## A0A384P5U2 – Epididymis secretory sperm binding protein, Homo sapiens

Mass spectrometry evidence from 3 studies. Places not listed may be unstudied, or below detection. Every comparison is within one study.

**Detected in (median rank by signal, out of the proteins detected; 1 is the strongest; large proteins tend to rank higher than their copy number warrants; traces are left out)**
- T24 cells; no. 1900 of 5700 (1 study)
- LM2 cells; no. 2900 of 7400 (1 study)
- blood platelets; no. 2300 of 4100 (1 study)